== Mus musculus Lppr2 Lipid phosphate phosphatase-related protein type 2 ==

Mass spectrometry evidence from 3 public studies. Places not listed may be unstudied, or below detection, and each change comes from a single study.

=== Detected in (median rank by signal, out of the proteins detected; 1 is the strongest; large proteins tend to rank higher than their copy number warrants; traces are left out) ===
• nucleus accumbens [#3600 of 5400 (1 study)]

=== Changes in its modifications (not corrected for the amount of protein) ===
• S339 phosphorylation (A0A087WQF0): high KCl (56 mM, 5 min) vs low KCl (5.6 mM, 5 min) [cultured hippocampal neurons from mouse embryos (DIV21)]: 1.6x lower (n=4)
• S416 phosphorylation (A0A087WQF0): high KCl (56 mM, 5 min) vs low KCl (5.6 mM, 5 min) [cultured hippocampal neurons from mouse embryos (DIV21)]: 1.8x lower (n=4)
• T284 phosphorylation (A0A087WQF0): pilocarpine-induced status epilepticus vs mock treatment, both 24 h after, diazepam given to both [hippocampus of adult male C57BL/6N mice]: 1.3x higher (n=4)